== Myeloid protein 1 (MIM1) in Gallus gallus ==

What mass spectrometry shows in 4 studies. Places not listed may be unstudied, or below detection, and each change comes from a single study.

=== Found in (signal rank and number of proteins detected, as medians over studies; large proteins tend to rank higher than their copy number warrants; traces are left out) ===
brain; #240 of 6300 (1 study)
breast muscle; #200 of 400 (1 study)
blood plasma; #290 of 660 (1 study)
liver; #840 of 5300 (1 study)

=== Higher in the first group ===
blood plasma of Ross 308 broiler chickens | susceptible H7N1 HPAIV-infected birds (48 h) vs uninfected controls | 13x (n=2)

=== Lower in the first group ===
blood plasma of Ross 308 broiler chickens | resilient vs susceptible birds, 48 h after H7N1 HPAIV infection | 9x (n=2)